**Family with sequence similarity 162 member A (FAM162A), Chlorocebus sabaeus [A0A0D9R4W7]**

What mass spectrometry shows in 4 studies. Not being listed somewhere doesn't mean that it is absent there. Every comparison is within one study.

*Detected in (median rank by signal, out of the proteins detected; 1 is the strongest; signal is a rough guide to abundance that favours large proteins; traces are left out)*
  COS-7 cells; no. 3300 of 7900 (1 study)
  Vero E6 cells; no. 3300 of 6100 (1 study)
  Vero E6 cells (Chlorocebus sabaeus with Severe acute respiratory syndrome coronavirus 2); no. 2800 of 4400 (3 studies, 2800 to 3200)